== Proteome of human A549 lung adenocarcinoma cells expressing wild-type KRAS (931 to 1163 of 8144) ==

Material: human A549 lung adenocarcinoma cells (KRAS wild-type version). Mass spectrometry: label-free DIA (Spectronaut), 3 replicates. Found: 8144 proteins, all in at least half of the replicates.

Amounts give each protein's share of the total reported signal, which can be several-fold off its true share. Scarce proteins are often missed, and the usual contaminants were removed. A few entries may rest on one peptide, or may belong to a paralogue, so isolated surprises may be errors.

- GFPT1 – Glutamine--fructose-6-phosphate aminotransferase [isomerizing] 1 | 0.018%
- LRRC47 – Leucine-rich repeat-containing protein 47 | 0.018%
- NECAP2 – Adaptin ear-binding coat-associated protein 2 | 0.018%
- DHCR24 – Delta(24)-sterol reductase | 0.018%
- UGT1A9 – UDP-glucuronosyltransferase 1A9 | 0.018%
- TCERG1 – Transcription elongation regulator 1 | 0.018%
- RRP12 – RRP12-like protein | 0.018%
- TPD52L2 – Tumor protein D54 | 0.018%
- GRHPR – Glyoxylate reductase/hydroxypyruvate reductase | 0.018%
- PDAP1 – 28 kDa heat- and acid-stable phosphoprotein | 0.018%
- TM9SF3 – Transmembrane 9 superfamily member 3 | 0.018%
- OAT – Ornithine aminotransferase, mitochondrial | 0.018%
- HMGB3 – High mobility group protein B3 | 0.018%
- ENOPH1 – Enolase-phosphatase E1 | 0.018%
- DIAPH1 – Protein diaphanous homolog 1 | 0.018%
- TMEM256 – Transmembrane protein 256 | 0.018%
- SRP68 – Signal recognition particle subunit SRP68 | 0.018%
- RHOA – Transforming protein RhoA | 0.018%
- PPP3CB – Serine/threonine-protein phosphatase 2B catalytic subunit beta isoform | 0.018%
- ATP2A3 – Sarcoplasmic/endoplasmic reticulum calcium ATPase 3 | 0.018%
- HK1 – Hexokinase-1 | 0.018%
- RPS27 – Small ribosomal subunit protein eS27 | 0.018%
- ANXA6 – Annexin A6 | 0.018%
- GOT1 – Aspartate aminotransferase, cytoplasmic | 0.018%
- DDB2 – DNA damage-binding protein 2 | 0.018%
- CYP11B2 – Cytochrome P450 11B2, mitochondrial | 0.018%
- PPM1G – Protein phosphatase 1G | 0.018%
- RRAS – Ras-related protein R-Ras | 0.018%
- MT-ATP6 – ATP synthase F(0) complex subunit a | 0.017%
- REEP5 – Receptor expression-enhancing protein 5 | 0.017%
- GNS – N-acetylglucosamine-6-sulfatase | 0.017%
- NDUFB11 – NADH dehydrogenase [ubiquinone] 1 beta subcomplex subunit 11, mitochondrial | 0.017%
- HYOU1 – Hypoxia up-regulated protein 1 | 0.017%
- ATP2B1 – Plasma membrane calcium-transporting ATPase 1 | 0.017%
- TOR1AIP1 – Torsin-1A-interacting protein 1 | 0.017%
- PTRH2 – Peptidyl-tRNA hydrolase 2, mitochondrial | 0.017%
- RBMX – RNA-binding motif protein, X chromosome | 0.017%
- SUCLG2 – Succinate--CoA ligase [GDP-forming] subunit beta, mitochondrial | 0.017%
- ZYX – Zyxin | 0.017%
- CKAP4 – Cytoskeleton-associated protein 4 | 0.017%
- CPNE1 – Copine-1 | 0.017%
- PNPT1 – Polyribonucleotide nucleotidyltransferase 1, mitochondrial | 0.017%
- SEC24C – Protein transport protein Sec24C | 0.017%
- RAB34 | 0.017%
- COPG1 – Coatomer subunit gamma-1 | 0.017%
- LRRK1 – Leucine-rich repeat serine/threonine-protein kinase 1 | 0.017%
- ME2 – NAD-dependent malic enzyme, mitochondrial | 0.017%
- RAB1A – Ras-related protein Rab-1A | 0.017%
- COMT – Catechol O-methyltransferase | 0.017%
- CSDE1 – Cold shock domain-containing protein E1 | 0.017%
- CTSB – Cathepsin B | 0.017%
- PROCR – Endothelial protein C receptor | 0.017%
- POLD1 – DNA polymerase delta catalytic subunit | 0.017%
- SNX1 – Sorting nexin-1 | 0.017%
- OCIAD1 – OCIA domain-containing protein 1 | 0.017%
- PMM2 – Phosphomannomutase 2 | 0.017%
- CHMP4B – Charged multivesicular body protein 4b | 0.017%
- IGF2BP1 – Insulin-like growth factor 2 mRNA-binding protein 1 | 0.017%
- MATR3 – Matrin-3 | 0.017%
- PGM2L1 – Glucose 1,6-bisphosphate synthase | 0.017%
- TMEM258 – Dolichyl-diphosphooligosaccharide--protein glycosyltransferase subunit TMEM258 | 0.017%
- ACAT1 – Acetyl-CoA acetyltransferase, mitochondrial | 0.017%
- MGST3 – Glutathione S-transferase 3, mitochondrial | 0.017%
- ACTR3B – Actin-related protein 3B | 0.017%
- ACO2 – Aconitate hydratase, mitochondrial | 0.017%
- OSTC – Oligosaccharyltransferase complex subunit OSTC | 0.017%
- GBE1 – 1,4-alpha-glucan-branching enzyme | 0.017%
- FERMT2 – Fermitin family homolog 2 | 0.017%
- NUDT5 – ADP-sugar pyrophosphatase | 0.017%
- CPNE3 – Copine-3 | 0.017%
- EML4 – Echinoderm microtubule-associated protein-like 4 | 0.017%
- MYO1B – Unconventional myosin-Ib | 0.017%
- SLC25A1 – Tricarboxylate transport protein, mitochondrial | 0.017%
- MT-ND3 – NADH-ubiquinone oxidoreductase chain 3 | 0.017%
- ARHGEF1 – Rho guanine nucleotide exchange factor 1 | 0.017%
- GRWD1 – Glutamate-rich WD repeat-containing protein 1 | 0.017%
- MAVS – Mitochondrial antiviral-signaling protein | 0.017%
- PSMB4 – Proteasome subunit beta type-4 | 0.017%
- DRG1 – Developmentally-regulated GTP-binding protein 1 | 0.017%
- UBE2I – SUMO-conjugating enzyme UBC9 | 0.017%
- TMOD3 – Tropomodulin-3 | 0.016%
- KHDRBS1 – KH domain-containing, RNA-binding, signal transduction-associated protein 1 | 0.016%
- CAT – Catalase | 0.016%
- DCTN1 – Dynactin subunit 1 | 0.016%
- CTBP2 – C-terminal-binding protein 2 | 0.016%
- TRIP13 – Pachytene checkpoint protein 2 homolog | 0.016%
- CPT1A – Carnitine O-palmitoyltransferase 1, liver isoform | 0.016%
- FKBP5 – Peptidyl-prolyl cis-trans isomerase FKBP5 | 0.016%
- ECI1 – Enoyl-CoA delta isomerase 1, mitochondrial | 0.016%
- CHORDC1 – Cysteine and histidine-rich domain-containing protein 1 | 0.016%
- HSP90AB4P – Putative heat shock protein HSP 90-beta 4 | 0.016%
- TCEA1 – Transcription elongation factor A protein 1 | 0.016%
- ESD – S-formylglutathione hydrolase | 0.016%
- PAFAH1B2 – Platelet-activating factor acetylhydrolase IB subunit alpha2 | 0.016%
- MMS19 – MMS19 nucleotide excision repair protein homolog | 0.016%
- ACOT1 – Acyl-coenzyme A thioesterase 1 | 0.016%
- ANKFY1 – Rabankyrin-5 | 0.016%
- SCAMP3 – Secretory carrier-associated membrane protein 3 | 0.016%
- SPCS2 – Signal peptidase complex subunit 2 | 0.016%
- CPPED1 – Serine/threonine-protein phosphatase CPPED1 | 0.016%
- LAP3 – Cytosol aminopeptidase | 0.016%
- AVEN – Cell death regulator Aven | 0.016%
- ZC3HAV1 – Zinc finger CCCH-type antiviral protein 1 | 0.016%
- ILK – Scaffold protein ILK | 0.016%
- METAP2 – Methionine aminopeptidase 2 | 0.016%
- RRAS2 – Ras-related protein R-Ras2 | 0.016%
- RCN1 – Reticulocalbin-1 | 0.016%
- ELOB – Elongin-B | 0.016%
- AKAP12 – A-kinase anchor protein 12 | 0.016%
- KYNU – Kynureninase | 0.016%
- GLO1 – Lactoylglutathione lyase | 0.016%
- ERH – Enhancer of rudimentary homolog | 0.016%
- RBM39 – RNA-binding protein 39 | 0.016%
- TXNDC17 – Thioredoxin domain-containing protein 17 | 0.016%
- CLUH – Clustered mitochondria protein homolog | 0.016%
- TMEM43 – Transmembrane protein 43 | 0.016%
- SRRT – Serrate RNA effector molecule homolog | 0.016%
- UBA6 – Ubiquitin-like modifier-activating enzyme 6 | 0.016%
- SGTA – Small glutamine-rich tetratricopeptide repeat-containing protein alpha | 0.016%
- NAA15 – N-alpha-acetyltransferase 15, NatA auxiliary subunit | 0.016%
- SEC61B – Protein transport protein Sec61 subunit beta | 0.016%
- BASP1 – Brain acid soluble protein 1 | 0.016%
- GNL3 – Guanine nucleotide-binding protein-like 3 | 0.016%
- NANS – N-acetylneuraminate-9-phosphate synthase | 0.016%
- HCFC1 – Host cell factor 1 | 0.016%
- CHCHD3 – MICOS complex subunit MIC19 | 0.016%
- RSU1 – Ras suppressor protein 1 | 0.016%
- SNX5 – Sorting nexin-5 | 0.015%
- EDC4 – Enhancer of mRNA-decapping protein 4 | 0.015%
- ARF5 – ADP-ribosylation factor 5 | 0.015%
- RPS15 – Small ribosomal subunit protein uS19 | 0.015%
- PFKFB3 – 6-phosphofructo-2-kinase/fructose-2,6-bisphosphatase 3 | 0.015%
- NDUFA10 – NADH dehydrogenase [ubiquinone] 1 alpha subcomplex subunit 10, mitochondrial | 0.015%
- CUTA – Protein CutA | 0.015%
- TPM2 – Tropomyosin beta chain | 0.015%
- SEC61G – Protein transport protein Sec61 subunit gamma | 0.015%
- EIF2AK2 – Interferon-induced, double-stranded RNA-activated protein kinase | 0.015%
- GNB3 – Guanine nucleotide-binding protein G(I)/G(S)/G(T) subunit beta-3 | 0.015%
- AGPS – Alkyldihydroxyacetonephosphate synthase, peroxisomal | 0.015%
- MAPK1 – Mitogen-activated protein kinase 1 | 0.015%
- STAT3 – Signal transducer and activator of transcription 3 | 0.015%
- RBM12 – RNA-binding protein 12 | 0.015%
- MAT2B – Methionine adenosyltransferase 2 subunit beta | 0.015%
- HSD17B11 – Estradiol 17-beta-dehydrogenase 11 | 0.015%
- RSL1D1 – Ribosomal L1 domain-containing protein 1 | 0.015%
- SUMF2 – Inactive C-alpha-formylglycine-generating enzyme 2 | 0.015%
- TUBA1C – Tubulin alpha-1C chain | 0.015%
- TM9SF4 – Transmembrane 9 superfamily member 4 | 0.015%
- UGGT1 – UDP-glucose:glycoprotein glucosyltransferase 1 | 0.015%
- SART3 – Spliceosome associated factor 3, U4/U6 recycling protein | 0.015%
- LPP – Lipoma-preferred partner | 0.015%
- TIGAR – Fructose-2,6-bisphosphatase TIGAR | 0.015%
- MAD2L1 – Mitotic spindle assembly checkpoint protein MAD2A | 0.015%
- HDGFL2 – Hepatoma-derived growth factor-related protein 2 | 0.015%
- DNAJA2 – DnaJ homolog subfamily A member 2 | 0.015%
- EIF3I – Eukaryotic translation initiation factor 3 subunit I | 0.015%
- TMTC3 – Protein O-mannosyl-transferase TMTC3 | 0.015%
- PREP – Prolyl endopeptidase | 0.015%
- TFG – Protein TFG | 0.015%
- GLA – Alpha-galactosidase A | 0.015%
- SYNE2 – Nesprin-2 | 0.015%
- MOGS – Mannosyl-oligosaccharide glucosidase | 0.015%
- PARP1 – Poly [ADP-ribose] polymerase 1 | 0.015%
- IGF2R – Cation-independent mannose-6-phosphate receptor | 0.015%
- TMCO1 – Calcium load-activated calcium channel | 0.015%
- CLNS1A – Methylosome subunit pICln | 0.015%
- AK3 – GTP:AMP phosphotransferase AK3, mitochondrial | 0.015%
- SNRPB – Small nuclear ribonucleoprotein-associated proteins B and B' | 0.015%
- RRM2 – Ribonucleoside-diphosphate reductase subunit M2 | 0.015%
- SAMM50 – Sorting and assembly machinery component 50 homolog | 0.015%
- ATXN10 – Ataxin-10 | 0.015%
- CMPK1 – UMP-CMP kinase | 0.015%
- SOD2 – Superoxide dismutase [Mn], mitochondrial | 0.015%
- SARS2 – Serine--tRNA ligase, mitochondrial | 0.015%
- SCRIB | 0.015%
- GALK1 – Galactokinase | 0.015%
- PDHB – Pyruvate dehydrogenase E1 component subunit beta, mitochondrial | 0.015%
- TMX2 – Thioredoxin-related transmembrane protein 2 | 0.015%
- COLGALT1 – Procollagen galactosyltransferase 1 | 0.015%
- CYFIP1 – Cytoplasmic FMR1-interacting protein 1 | 0.015%
- ERLIN2 – Erlin-2 | 0.015%
- EBP – 3-beta-hydroxysteroid-Delta(8),Delta(7)-isomerase | 0.015%
- EMD – Emerin | 0.015%
- ACBD3 – Golgi resident protein GCP60 | 0.015%
- PDCD10 – Programmed cell death protein 10 | 0.015%
- LAMB1 – Laminin subunit beta-1 | 0.015%
- FADS1 – Acyl-CoA (8-3)-desaturase | 0.015%
- EIF2A – Eukaryotic translation initiation factor 2A | 0.014%
- CHMP2A – Charged multivesicular body protein 2a | 0.014%
- RBM8A – RNA-binding protein 8A | 0.014%
- RAI14 – Ankycorbin | 0.014%
- XPNPEP1 – Xaa-Pro aminopeptidase 1 | 0.014%
- CNBP – CCHC-type zinc finger nucleic acid binding protein | 0.014%
- DLAT – Dihydrolipoyllysine-residue acetyltransferase component of pyruvate dehydrogenase complex, mitochondrial | 0.014%
- NDUFB2 – NADH dehydrogenase [ubiquinone] 1 beta subcomplex subunit 2, mitochondrial | 0.014%
- SFXN3 – Sideroflexin-3 | 0.014%
- SUCLA2 – Succinate--CoA ligase [ADP-forming] subunit beta, mitochondrial | 0.014%
- KPNA4 – Importin subunit alpha-3 | 0.014%
- ALDH3A1 – Aldehyde dehydrogenase, dimeric NADP-preferring | 0.014%
- UPF1 – Regulator of nonsense transcripts 1 | 0.014%
- DCUN1D4 – DCN1-like protein 4 | 0.014%
- SERPINH1 – Serpin H1 | 0.014%
- COPG2 – Coatomer subunit gamma-2 | 0.014%
- CD81 – CD81 antigen | 0.014%
- CHP1 – Calcineurin B homologous protein 1 | 0.014%
- UMPS – Uridine 5'-monophosphate synthase | 0.014%
- RIC8A – Chaperone Ric-8A | 0.014%
- PTMS – Parathymosin | 0.014%
- KTN1 – Kinectin | 0.014%
- HERC4 – Probable E3 ubiquitin-protein ligase HERC4 | 0.014%
- CNN2 – Calponin-2 | 0.014%
- AP2A2 – AP-2 complex subunit alpha-2 | 0.014%
- EIF3G – Eukaryotic translation initiation factor 3 subunit G | 0.014%
- NCSTN – Nicastrin | 0.014%
- SCFD1 – Sec1 family domain-containing protein 1 | 0.014%
- EPS15 – Epidermal growth factor receptor substrate 15 | 0.014%
- USP14 – Ubiquitin carboxyl-terminal hydrolase 14 | 0.014%
- EHD3 – EH domain-containing protein 3 | 0.014%
- BUB1 – Mitotic checkpoint serine/threonine-protein kinase BUB1 | 0.014%
- RHEB – GTP-binding protein Rheb | 0.014%
- PRPS1 – Ribose-phosphate pyrophosphokinase 1 | 0.014%
- DYNC1LI2 – Cytoplasmic dynein 1 light intermediate chain 2 | 0.014%
- NRDC – Nardilysin | 0.014%
- GEMIN4 – Gem-associated protein 4 | 0.014%
- RO60 – RNA-binding protein RO60 | 0.014%
- UBR4 – E3 ubiquitin-protein ligase UBR4 | 0.014%
- PBK – Lymphokine-activated killer T-cell-originated protein kinase | 0.014%
- CAMK1D – Calcium/calmodulin-dependent protein kinase type 1D | 0.014%
- BTF3 – Transcription factor BTF3 | 0.014%
- HSPE1 – 10 kDa heat shock protein, mitochondrial | 0.014%
- HEXIM1 – Protein HEXIM1 | 0.014%
- NUCB1 – Nucleobindin-1 | 0.014%
- DNAJC7 – DnaJ homolog subfamily C member 7 | 0.014%